## fpp (Farnesyl pyrophosphate synthase), Neurospora crassa

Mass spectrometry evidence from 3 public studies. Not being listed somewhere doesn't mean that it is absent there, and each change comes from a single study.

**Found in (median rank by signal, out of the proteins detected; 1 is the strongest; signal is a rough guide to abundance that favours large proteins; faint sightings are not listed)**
  cultured cells: #310 of 3200 (2 studies, 260 to 360)
  mycelium: #490 of 3600 (1 study)
  conidia: #710 of 3600 (1 study)